Title: Gallus gallus LMF2 – Lipase maturation factor 2

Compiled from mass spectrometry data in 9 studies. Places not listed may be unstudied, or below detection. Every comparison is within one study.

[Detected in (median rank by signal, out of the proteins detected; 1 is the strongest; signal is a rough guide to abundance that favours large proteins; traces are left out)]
- DF-1 cells; rank 700 of 2800 (1 study)
- DF-1 cells (Gallus gallus with Infectious bursal disease virus); rank 740 of 2900 (1 study)
- chondrogenic micromass culture; rank 1100 of 5900 (1 study)
- bursa of Fabricius (Gallus gallus with Reticuloendotheliosis virus); rank 1300 of 5600 (1 study)
- liver; rank 1400 of 5300 (1 study)
- DT40 cells; rank 2200 of 5100 (2 studies, 1300 to 3100)
- midbrain; rank 2600 of 5800 (1 study)
- brain; rank 3300 of 6300 (1 study)

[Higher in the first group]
- day 15 vs day 1 of chondrogenic culture [chondrogenic micromass cultures from chicken embryonic limb bud chondroprogenitor cells]: 2.2-fold (n=3)
- day 6 vs day 1 of chondrogenic culture [chondrogenic micromass cultures from chicken embryonic limb bud chondroprogenitor cells]: 2-fold (n=3)

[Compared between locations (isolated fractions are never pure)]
- migrasomes (collagen) vs cell body [Gallus gallus embryo cells]: 3.3-fold higher (n=3)
- migrasomes (trypsin) vs cell body [Gallus gallus embryo cells]: 2.7-fold higher (n=2)